== GSTM5 Glutathione S-transferase, Macaca fascicularis [A0A2K5WQF2] ==

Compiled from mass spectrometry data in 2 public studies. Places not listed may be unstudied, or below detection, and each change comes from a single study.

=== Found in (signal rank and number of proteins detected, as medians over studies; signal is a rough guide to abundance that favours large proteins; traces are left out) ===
- spinal cord [rank 280 of 5200 (1 study)]
- cerebral cortex [rank 360 of 5300 (1 study)]
- sperm [rank 700 of 1500 (1 study)]